# Bacillus subtilis ykvS – Uncharacterized protein YkvS [O31684]

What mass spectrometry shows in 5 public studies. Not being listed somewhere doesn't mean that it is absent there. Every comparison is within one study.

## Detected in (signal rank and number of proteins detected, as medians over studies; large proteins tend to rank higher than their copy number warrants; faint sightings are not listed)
• pellicle biofilm [#1000 of 2500 (1 study)]
• cultured cells [#890 of 1800 (4 studies, 230 to 1100)]

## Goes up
• 3% ethanol (60 min) vs untreated — Bacillus subtilis PY79 wild-type cells — 13x (n=3)
• 3% ethanol (60 min) vs untreated, in stressosome deletion strain — Bacillus subtilis PY79 cells with clean deletion of rsbRA-rsbS and all other stressosome components — 19x (n=3)
• 3% ethanol (60 min) vs untreated, in rsbRA/rsbS stop-codon strain — Bacillus subtilis PY79 cells with stop codons in rsbRA and rsbS and deletion of other stressosome components — 37x (n=3)
• 30 min at 54 °C vs before heat shock, wild type — Bacillus subtilis cultures grown in LB medium at 37 °C — 2.6x (n=3)
• 30 min at 54 °C vs before heat shock, ymcA deletion — Bacillus subtilis cultures grown in LB medium at 37 °C — 2.8x (n=3)
• 60 min at 54 °C vs before heat shock, ymcA deletion — Bacillus subtilis cultures grown in LB medium at 37 °C — 1.9x (n=3)

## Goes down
• ymcA deletion vs wild type, late exponential phase — Bacillus subtilis 168 cells grown in LB — 1.8x (n=4)